**Mus musculus Znf574, Zinc finger protein 574 [Q8BY46]**

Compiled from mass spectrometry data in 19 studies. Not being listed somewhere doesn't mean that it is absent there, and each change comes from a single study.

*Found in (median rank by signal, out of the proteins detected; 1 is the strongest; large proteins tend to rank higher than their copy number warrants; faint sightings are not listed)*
- small intestine: #1600 of 5200 (1 study)
- large intestine: #2600 of 7300 (1 study)
- naive CD4+ T cells: #2200 of 4500 (1 study)
- bone marrow inflammatory monocytes: #3700 of 6700 (1 study)
- retina: #4100 of 7300 (1 study)
- Th17 cells: #3800 of 6000 (1 study)
- bone marrow: #4100 of 6200 (1 study)
- CD8+ T cells: #4300 of 6500 (1 study)
- somites: #4700 of 7500 (1 study)
- anterior presomitic mesoderm: #4900 of 7500 (1 study)
- CD4+ T cells: #4800 of 7100 (3 studies, 3700 to 4900)
- posterior presomitic mesoderm: #5100 of 7400 (1 study)
- embryo head: #5100 of 7400 (1 study)
- blood progenitor cells: #5400 of 8300 (1 study)
- cortical neurons: #5500 of 8600 (1 study)

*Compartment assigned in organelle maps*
- nucleus: liver

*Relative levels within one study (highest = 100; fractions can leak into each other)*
- lung 100, small intestine 33, large intestine 27, spleen 23, down to bone marrow 10

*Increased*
- CYLD-deficient vs wild-type, day 4 of reprogramming — mouse embryonic fibroblasts and early iPSC colonies during reprogramming with Yamanaka factors — 2.2× (n=3)
- early diplotene vs late pachytene spermatocytes — sorted male germ cells from mouse testis — 1.8× (n=3)

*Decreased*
- activated vs naive — primary B cells from mouse lymph nodes — 3.3× (n=3)
- anti-IgM (40 h) vs naive — B cells purified from lymph nodes of adult C57BL/6 mice — 3.9× (n=3)
- anti-IgM + anti-CD40 (40 h) vs naive — B cells purified from lymph nodes of adult C57BL/6 mice — 4.3× (n=3)
- anti-IgM + anti-CD40 + IL-4 (40 h) vs naive — B cells purified from lymph nodes of adult C57BL/6 mice — 2× (n=3)

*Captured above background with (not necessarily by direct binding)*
- PROX1 pull-down vs control IgG — anti-PROX1 and control IgG chromatin pull-downs from crosslinked nuclear extracts of liver of adult C57BL/6N mice — quantified only in PROX1 (n=4)

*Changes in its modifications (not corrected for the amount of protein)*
- T152 phosphorylation (Q8BY46): HBSS starvation (1 h) vs fed DMEM, in ULK1-re-expressing cells — ULK1/ULK2 double knockout mouse embryonic fibroblasts — 2× lower (n=5)